== Bacillus subtilis NAD-dependent protein deacetylase (cobB) ==

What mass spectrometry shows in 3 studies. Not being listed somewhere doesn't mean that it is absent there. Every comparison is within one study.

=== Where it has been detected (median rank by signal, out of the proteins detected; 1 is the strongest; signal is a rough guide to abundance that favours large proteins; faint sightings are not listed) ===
cultured cells — #1300 of 2200 (1 study)
pellicle biofilm — #1500 of 2500 (1 study)

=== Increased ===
Bacillus subtilis PY79 wild-type cells; 3% ethanol (60 min) vs untreated: 2.8× (n=3)
Bacillus subtilis PY79 cells with clean deletion of rsbRA-rsbS and all other stressosome components; 3% ethanol (60 min) vs untreated, in stressosome deletion strain: 3.2× (n=3)
Bacillus subtilis PY79 cells with stop codons in rsbRA and rsbS and deletion of other stressosome components; 3% ethanol (60 min) vs untreated, in rsbRA/rsbS stop-codon strain: 2× (n=3)
Bacillus subtilis 168 cells grown in LB; transition phase vs late exponential phase, ymcA deletion: 2.8× (n=4)
Bacillus subtilis 168 cells grown in LB; transition phase vs late exponential phase, (p)ppGpp0 ymcA double mutant: 1.6× (n=4)